## YWHAZ – 14_3_3 domain-containing protein, Cavia porcellus

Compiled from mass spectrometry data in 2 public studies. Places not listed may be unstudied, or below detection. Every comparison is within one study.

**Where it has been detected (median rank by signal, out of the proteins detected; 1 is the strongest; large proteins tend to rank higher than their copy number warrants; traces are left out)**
- choroid — rank 96 of 6700 (1 study)
- cochlea — rank 63 of 1300 (1 study)
- retina — rank 160 of 6600 (1 study)
- sclera — rank 420 of 6100 (1 study)